== AGAP009737 (Elongation factor G, mitochondrial), Anopheles gambiae ==

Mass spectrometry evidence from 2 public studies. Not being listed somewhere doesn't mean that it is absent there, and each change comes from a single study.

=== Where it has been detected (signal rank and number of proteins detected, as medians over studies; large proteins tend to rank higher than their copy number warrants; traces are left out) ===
- Ag55 cells (Anopheles gambiae with Autographa californica multiple nucleopolyhedrovirus): #740 of 1300 (1 study)
- salivary gland: #1800 of 2600 (1 study)
- salivary gland (Anopheles gambiae with Plasmodium berghei): #2100 of 3000 (1 study)